**GSS (Glutathione synthetase) in Chlorocebus sabaeus**

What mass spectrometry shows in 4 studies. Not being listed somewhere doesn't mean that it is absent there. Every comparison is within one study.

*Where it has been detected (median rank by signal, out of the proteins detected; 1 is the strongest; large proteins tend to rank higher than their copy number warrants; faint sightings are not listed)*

  Vero E6 cells (Chlorocebus sabaeus with Severe acute respiratory syndrome coronavirus 2) | #660 of 4400 (3 studies, 390 to 1500)
  Vero E6 cells | #1200 of 5100 (2 studies, 500 to 1800)
  COS-7 cells | #1800 of 7900 (1 study)